Polyadenylate-binding protein RBP47B' (RBP47B') in Arabidopsis thaliana

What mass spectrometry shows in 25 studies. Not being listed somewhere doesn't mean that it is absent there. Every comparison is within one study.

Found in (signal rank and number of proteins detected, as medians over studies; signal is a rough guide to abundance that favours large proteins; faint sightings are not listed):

- leaf epidermis [no. 1900 of 3700 (1 study)]
- mature pollen [no. 2000 of 3700 (1 study)]
- seedling [no. 2500 of 5800 (7 studies, 1900 to 4000)]
- seed [no. 3000 of 7800 (1 study)]
- root [no. 3100 of 5700 (4 studies, 2500 to 3800)]
- cell suspension culture [no. 3100 of 4800 (1 study)]
- shoot [no. 3400 of 6000 (3 studies, 2900 to 3500)]
- whole plant [no. 4000 of 7700 (2 studies, 3100 to 5000)]

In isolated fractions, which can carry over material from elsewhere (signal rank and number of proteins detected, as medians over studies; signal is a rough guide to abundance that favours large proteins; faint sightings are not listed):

- cell suspension culture, soluble fraction [no. 1700 of 6000 (1 study)]

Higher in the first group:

- Arabidopsis thaliana suspension cell cultures; phosphate vs phosphite: 2× (n=4)
- whole seedlings of Arabidopsis thaliana Col-0 grown 3 days in the dark; 72 h white light vs 0 h (etiolated): 1.6× (n=3)
- Arabidopsis thaliana Col-0 plants; nitrogen starvation vs control with nitrogen: 1.7× (n=4)

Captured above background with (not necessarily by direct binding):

- streptavidin-enriched biotinylated proteins from aerial parts of estradiol-induced transgenic Arabidopsis thaliana plants; MKK1-TurboID pull-down vs TurboID alone: quantified only in MKK1-TurboID (n=3)
- streptavidin-enriched biotinylated proteins from aerial parts of estradiol-induced transgenic Arabidopsis thaliana plants; MKK2-TurboID pull-down vs TurboID alone: quantified only in MKK2-TurboID (n=3)
- oligo(dT) RNA interactome capture pull-downs from leaves of mature Arabidopsis thaliana Col-0 plants; UV crosslinked vs non-crosslinked oligo(dT) capture: quantified only in UV crosslinked (n=4)
- streptavidin pull-downs from 5-day-old Arabidopsis thaliana seedlings; nuclear TurboID-YFP-NLS vs wild type, both with 50 µM biotin for 3 h: quantified only in nuclear TbID 3 h (n=3)
- streptavidin pull-downs from biotin-treated 7-day-old Arabidopsis thaliana seedlings; GBPL3-TurboID-3HA pull-down vs wild-type control pull-down: quantified only in GBPL3 bait (n=2)
- streptavidin pull-downs from 10-day-old Arabidopsis thaliana seedlings; ACINUSΔRSB-TurboID vs TurboID-YFP control: 3.8× (n=3)